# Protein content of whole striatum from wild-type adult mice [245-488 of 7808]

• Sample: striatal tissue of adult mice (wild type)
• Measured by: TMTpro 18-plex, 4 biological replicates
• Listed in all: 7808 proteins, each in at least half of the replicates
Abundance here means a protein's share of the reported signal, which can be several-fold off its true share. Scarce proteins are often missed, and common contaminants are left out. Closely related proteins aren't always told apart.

• Septin7, Septin-7 | 0.08%
• Hspa4, Heat shock 70 kDa protein 4 | 0.08%
• Basp1, Brain acid soluble protein 1 | 0.08%
• Atp6v0a1, V-type proton ATPase 116 kDa subunit a 1 | 0.08%
• Cpne9, Copine-9 | 0.08%
• Dscaml1, Down syndrome cell adhesion molecule-like protein | 0.079%
• Cdc42, Cell division control protein 42 homolog | 0.079%
• Cpne8, Copine-8 | 0.079%
• Csl, Citrate synthase | 0.079%
• Synj1, Synaptojanin-1 | 0.078%
• Nme1, Nucleoside diphosphate kinase A | 0.078%
• Ap2m1, AP-2 complex subunit mu | 0.077%
• Prdx4, Peroxiredoxin-4 | 0.077%
• Cox5b, Cytochrome c oxidase subunit 5B, mitochondrial | 0.076%
• Hspa12a, Heat shock 70 kDa protein 12A | 0.075%
• Dlst, Dihydrolipoyllysine-residue succinyltransferase component of 2-oxoglutarate dehydrogenase complex, mitochondrial | 0.075%
• Hprt1, Hypoxanthine-guanine phosphoribosyltransferase | 0.075%
• Septin11, Septin-11 | 0.074%
• Gm5478, Predicted pseudogene 5478 | 0.074%
• Eef1g, Elongation factor 1-gamma | 0.074%
• Aqp4, Aquaporin-4 | 0.074%
• Ckm, Creatine kinase M-type | 0.074%
• Ap1b1, AP complex subunit beta | 0.074%
• Gpm6a, Neuronal membrane glycoprotein M6-a | 0.073%
• Atp6v0d1, V-type proton ATPase subunit d 1 | 0.073%
• Fscn1, Fascin | 0.073%
• Nckap1, Nck-associated protein 1 | 0.073%
• Actn1, Alpha-actinin-1 | 0.073%
• Atp6v1b2, V-type proton ATPase subunit B, brain isoform | 0.073%
• Vat1l, Synaptic vesicle membrane protein VAT-1 homolog-like | 0.073%
• Pde1c, Phosphodiesterase | 0.072%
• Cox4i1, Cytochrome c oxidase subunit 4 isoform 1, mitochondrial | 0.072%
• Ndufs4, NADH dehydrogenase [ubiquinone] iron-sulfur protein 4, mitochondrial | 0.072%
• Actn2, Alpha-actinin-2 | 0.072%
• Slc12a5, Solute carrier family 12 member 5 | 0.072%
• Ca2, Carbonic anhydrase 2 | 0.071%
• Rab3b, Ras-related protein Rab-3B | 0.071%
• Thy1, Thy-1 membrane glycoprotein | 0.07%
• Slc4a4, Anion exchange protein | 0.07%
• Bin1, Myc box-dependent-interacting protein 1 | 0.07%
• Pygb, Glycogen phosphorylase, brain form | 0.07%
• Napg, Gamma-soluble NSF attachment protein | 0.068%
• Pacsin1, Protein kinase C and casein kinase substrate in neurons protein 1 | 0.068%
• Adcy5, Adenylate cyclase type 5 | 0.068%
• Prdx3, Thioredoxin-dependent peroxide reductase, mitochondrial | 0.068%
• Sv2b, Synaptic vesicle glycoprotein 2B | 0.067%
• Tpm1, Tropomyosin alpha-1 chain | 0.067%
• Slc25a12, Electrogenic aspartate/glutamate antiporter SLC25A12, mitochondrial | 0.066%
• Sod2, Superoxide dismutase [Mn], mitochondrial | 0.066%
• Ina | 0.066%
• Sdha, Succinate dehydrogenase [ubiquinone] flavoprotein subunit, mitochondrial | 0.065%
• Des, Desmin | 0.065%
• Rab8a, Ras-related protein Rab-8A | 0.065%
• Scrn1, Secernin-1 | 0.065%
• Map2, Microtubule-associated protein | 0.065%
• Vim, Vimentin | 0.065%
• Epha2, Ephrin type-A receptor 2 | 0.065%
• Cox6c, Cytochrome c oxidase subunit 6C | 0.064%
• Actn4, Alpha-actinin-4 | 0.064%
• Rab8b, Ras-related protein Rab-8B | 0.063%
• Cldn11, Claudin-11 | 0.063%
• Picalm, Phosphatidylinositol-binding clathrin assembly protein | 0.063%
• Sptbn4, Spectrin beta chain | 0.063%
• Arf6, ADP-ribosylation factor 6 | 0.062%
• Arhgdia, Rho GDP-dissociation inhibitor 1 | 0.062%
• Dstn, Destrin | 0.061%
• Otub1, Ubiquitin thioesterase OTUB1 | 0.061%
• Calb1, Calbindin | 0.061%
• Psat1, Phosphoserine aminotransferase | 0.061%
• Pura, Transcriptional activator protein Pur-alpha | 0.061%
• Tomm70, Mitochondrial import receptor subunit TOM70 | 0.061%
• Ndufa10, NADH dehydrogenase [ubiquinone] 1 alpha subcomplex subunit 10, mitochondrial | 0.061%
• Hpca, Neuron-specific calcium-binding protein hippocalcin | 0.06%
• Tpm3, Tropomyosin alpha-3 chain | 0.06%
• Map1lc3a, Microtubule-associated protein 1 light chain 3 alpha | 0.06%
• Spta1, Spectrin alpha chain, erythrocytic 1 | 0.059%
• Ndufb5, NADH dehydrogenase [ubiquinone] 1 beta subcomplex subunit 5, mitochondrial | 0.059%
• Rala, Ras-related protein Ral-A | 0.059%
• Anxa6, Annexin A6 | 0.058%
• Dynll2, Dynein light chain 2, cytoplasmic | 0.058%
• Hpcal4, Hippocalcin-like protein 4 | 0.058%
• Uqcrb, Cytochrome b-c1 complex subunit 7 | 0.057%
• Cox5a, Cytochrome c oxidase subunit 5A, mitochondrial | 0.057%
• Prkacb, cAMP-dependent protein kinase catalytic subunit beta | 0.057%
• Atp5f1c, ATP synthase F(1) complex subunit gamma, mitochondrial | 0.057%
• Hsph1, Heat shock protein 105 kDa | 0.057%
• Ldhc, L-lactate dehydrogenase C chain | 0.057%
• Gls, Glutaminase kidney isoform, mitochondrial | 0.056%
• Atp6v1b1, V-type proton ATPase subunit B, kidney isoform | 0.056%
• Q8BKH0, Rap1 GTPase-GDP dissociation stimulator 1 | 0.056%
• Rap1gds1, Rap1 GTPase-GDP dissociation stimulator 1 | 0.056%
• Anxa5, Annexin A5 | 0.055%
• Tpm2, Tropomyosin beta chain | 0.055%
• Opa1, Dynamin-like GTPase OPA1, mitochondrial | 0.055%
• Sptb, Spectrin beta chain | 0.055%
• Pgam2, Phosphoglycerate mutase 2 | 0.055%
• Rab6b, Ras-related protein Rab-6B | 0.055%
• Rhoc, Rho-related GTP-binding protein RhoC | 0.055%
• H3c1, Histone H3.1 | 0.055%
• Tufm, Elongation factor Tu, mitochondrial | 0.054%
• Gstm1, Glutathione S-transferase Mu 1 | 0.054%
• Atp2a2, Sarcoplasmic/endoplasmic reticulum calcium ATPase 2 | 0.054%
• Rhoa, Transforming protein RhoA | 0.054%
• Scn4b, Sodium channel regulatory subunit beta-4 | 0.054%
• Ddx59, Probable ATP-dependent RNA helicase DDX59 | 0.054%
• H3-3a, Histone H3.3 | 0.054%
• Uqcrfs1, Cytochrome b-c1 complex subunit Rieske, mitochondrial | 0.054%
• Hspa4l, Heat shock 70 kDa protein 4L | 0.054%
• Slc1a3, Excitatory amino acid transporter 1 | 0.053%
• Gfap, Glial fibrillary acidic protein | 0.053%
• Rtn3, Reticulon-3 | 0.053%
• Hk2, Hexokinase-2 | 0.052%
• Plcb1, 1-phosphatidylinositol 4,5-bisphosphate phosphodiesterase beta-1 | 0.052%
• Asrgl1, Isoaspartyl peptidase/L-asparaginase | 0.052%
• Napb, Beta-soluble NSF attachment protein | 0.052%
• Dnm1l, Dynamin-1-like protein | 0.052%
• Hnrnpa2b1, Heterogeneous nuclear ribonucleoproteins A2/B1 | 0.052%
• Immt, MICOS complex subunit Mic60 | 0.052%
• H2bc14, Histone H2B type 1-M | 0.052%
• Pgm2l1, Glucose 1,6-bisphosphate synthase | 0.052%
• H2bc12, Histone H2B type 1-K | 0.052%
• Atp6v1c1, V-type proton ATPase subunit C 1 | 0.052%
• Atp5f1e, ATP synthase F(1) complex subunit epsilon, mitochondrial | 0.052%
• Crym, Ketimine reductase mu-crystallin | 0.052%
• Als2, Alsin | 0.051%
• Myh10, Myosin-10 | 0.051%
• Prkaca, cAMP-dependent protein kinase catalytic subunit alpha | 0.051%
• Phb2, Prohibitin-2 | 0.051%
• Pygm, Glycogen phosphorylase, muscle form | 0.05%
• Cntn1, Contactin-1 | 0.05%
• Mfap3, Microfibril-associated glycoprotein 3 | 0.05%
• Ncald, Neurocalcin-delta | 0.05%
• Ndufa4, Cytochrome c oxidase subunit NDUFA4 | 0.05%
• Nptn, Neuroplastin | 0.049%
• Pygl, Glycogen phosphorylase, liver form | 0.049%
• Baiap2, BAR/IMD domain-containing adapter protein 2 | 0.049%
• H2bu2, H2B.U histone 2 | 0.049%
• Lsamp, Limbic system-associated membrane protein | 0.049%
• Gstm2, Glutathione S-transferase Mu 2 | 0.049%
• Actn3, Alpha-actinin-3 | 0.049%
• Rps19, Small ribosomal subunit protein eS19 | 0.049%
• Ldhal6b, L-lactate dehydrogenase | 0.049%
• Dnajc5, DnaJ homolog subfamily C member 5 | 0.048%
• Gstm7, Glutathione S-transferase Mu 7 | 0.048%
• Cct6a, T-complex protein 1 subunit zeta | 0.048%
• Slc6a11, Sodium- and chloride-dependent GABA transporter 3 | 0.048%
• Coro1a, Coronin-1A | 0.048%
• Cadm3, Cell adhesion molecule 3 | 0.048%
• H2bc26, Histone H2B type 3-B | 0.048%
• Gstm4, Glutathione S-transferase Mu 4 | 0.048%
• Jup, Junction plakoglobin | 0.047%
• H2bc21, Histone H2B type 2-E | 0.047%
• Ndufs7, NADH dehydrogenase [ubiquinone] iron-sulfur protein 7, mitochondrial | 0.047%
• Sdhb, Succinate dehydrogenase [ubiquinone] iron-sulfur subunit, mitochondrial | 0.047%
• Rab5c, Ras-related protein Rab-5C | 0.047%
• Septin8, Septin-8 | 0.047%
• Gpd2, Glycerol-3-phosphate dehydrogenase, mitochondrial | 0.047%
• Gpd1l, Glycerol-3-phosphate dehydrogenase 1-like protein | 0.047%
• Gm20431, Predicted gene 20431 | 0.047%
• Sepsecs, O-phosphoseryl-tRNA(Sec) selenium transferase | 0.047%
• Mfap3l, Microfibrillar-associated protein 3-like | 0.047%
• H2bc1, Histone H2B type 1-A | 0.047%
• Ndrg2, Protein NDRG2 | 0.047%
• Atp2a1, Sarcoplasmic/endoplasmic reticulum calcium ATPase 1 | 0.047%
• Atp5if1, ATPase inhibitor, mitochondrial | 0.047%
• Ube2v2, Ubiquitin-conjugating enzyme E2 variant 2 | 0.047%
• Ndufa9, NADH dehydrogenase [ubiquinone] 1 alpha subcomplex subunit 9, mitochondrial | 0.046%
• P4hb, Protein disulfide-isomerase | 0.046%
• Ndufs2, NADH dehydrogenase [ubiquinone] iron-sulfur protein 2, mitochondrial | 0.046%
• Ctnnb1, Catenin beta-1 | 0.046%
• Dctn2, Dynactin subunit 2 | 0.046%
• Maoa, Amine oxidase [flavin-containing] A | 0.046%
• Aldh5a1, Succinate-semialdehyde dehydrogenase, mitochondrial | 0.046%
• Arpc4, Actin-related protein 2/3 complex subunit 4 | 0.046%
• Nrgn, Neurogranin | 0.046%
• Cpne6, Copine-6 | 0.046%
• Mpc2, Mitochondrial pyruvate carrier 2 | 0.046%
• Actr3, Actin-related protein 3 | 0.046%
• Cyrib, CYFIP-related Rac1 interactor B | 0.045%
• Uqcrc1 | 0.045%
• Atp5mf, ATP synthase F(0) complex subunit f, mitochondrial | 0.045%
• Rac3, Ras-related C3 botulinum toxin substrate 3 | 0.045%
• Negr1, Neuronal growth regulator 1 | 0.045%
• Efhd2, EF-hand domain-containing protein D2 | 0.045%
• Tcp1, T-complex protein 1 subunit alpha | 0.045%
• Nefm | 0.045%
• Gnaq, Guanine nucleotide-binding protein G(q) subunit alpha | 0.045%
• Gna11, Guanine nucleotide-binding protein subunit alpha-11 | 0.045%
• Canx, Calnexin | 0.045%
• Tagln3, Transgelin-3 | 0.044%
• Eif4a2, Eukaryotic initiation factor 4A-II | 0.044%
• Septin5, Septin-5 | 0.044%
• H2aj, Histone H2A.J | 0.044%
• Atp5a1, ATP synthase, H+-transporting, mitochondrial F1 complex, alpha subunit 1 | 0.044%
• Gna14, Guanine nucleotide-binding protein subunit alpha-14 | 0.044%
• Ddah1, N(G),N(G)-dimethylarginine dimethylaminohydrolase 1 | 0.044%
• Ank3, 480-kDa ankyrinG | 0.044%
• Cpne4, Copine-4 | 0.044%
• Sh3gl1, Endophilin-A2 | 0.044%
• Eif4a1, Eukaryotic initiation factor 4A-I | 0.044%
• Vapa, Vesicle-associated membrane protein-associated protein A | 0.044%
• Ap2s1, AP-2 complex subunit sigma | 0.044%
• Stip1, Stress-induced-phosphoprotein 1 | 0.044%
• Sv2a, Synaptic vesicle glycoprotein 2A | 0.043%
• Dpysl4, Dihydropyrimidinase-related protein 4 | 0.043%
• Usp54, Ubiquitin carboxyl-terminal hydrolase 54 | 0.043%
• Ndufa6, NADH dehydrogenase [ubiquinone] 1 alpha subcomplex subunit 6 | 0.043%
• Syt5, Synaptotagmin-5 | 0.043%
• Map2k1, Dual specificity mitogen-activated protein kinase kinase 1 | 0.042%
• Mtarc2, Mitochondrial amidoxime reducing component 2 | 0.042%
• Syn3, Synapsin-3 | 0.042%
• Rab6a, Ras-related protein Rab-6A | 0.042%
• Fh, Fumarate hydratase, mitochondrial | 0.042%
• Stmn1, Stathmin | 0.042%
• Rab13, Ras-related protein Rab-13 | 0.042%
• Rab5b, Ras-related protein Rab-5B | 0.042%
• Calr, Calreticulin | 0.042%
• Acly, ATP-citrate synthase | 0.042%
• Epb41l1, Band 4.1-like protein 1 | 0.042%
• Cap1, Adenylyl cyclase-associated protein 1 | 0.042%
• Pde10a, cAMP and cAMP-inhibited cGMP 3',5'-cyclic phosphodiesterase 10A | 0.041%
• Eif5a2, Eukaryotic translation initiation factor 5A-2 | 0.041%
• H2ac20, Histone H2A type 2-C | 0.041%
• Eif5a, Eukaryotic translation initiation factor 5A-1 | 0.041%
• Ndufb10, NADH dehydrogenase [ubiquinone] 1 beta subcomplex subunit 10 | 0.041%
• Myo5a, Unconventional myosin-Va | 0.041%
• Snap25, Synaptosomal-associated protein 25 | 0.041%
• Tppp3, Tubulin polymerization-promoting protein family member 3 | 0.041%
• Lancl2, LanC-like protein 2 | 0.041%
• Ehd1, EH domain-containing protein 1 | 0.041%
• Ndufa8, NADH dehydrogenase [ubiquinone] 1 alpha subcomplex subunit 8 | 0.04%
• Pcbp2, Poly(rC)-binding protein 2 | 0.04%
• Pfn2, Profilin-2 | 0.04%
• Rap1a, Ras-related protein Rap-1A | 0.04%
• Vcl, Vinculin | 0.04%
• Taldo1, Transaldolase | 0.04%
• Cd47, Integrin-associated protein | 0.04%
• Rab5a, Ras-related protein Rab-5A | 0.039%
• Ntm, Neurotrimin | 0.039%
• Atp5f1d, ATP synthase F(1) complex subunit delta, mitochondrial | 0.039%
• Suclg1, Succinate--CoA ligase [ADP/GDP-forming] subunit alpha, mitochondrial | 0.039%
• Qdpr, Dihydropteridine reductase | 0.039%
• Atp1b2, Sodium/potassium-transporting ATPase subunit beta-2 | 0.039%
• Pcbp1, Poly(rC)-binding protein 1 | 0.039%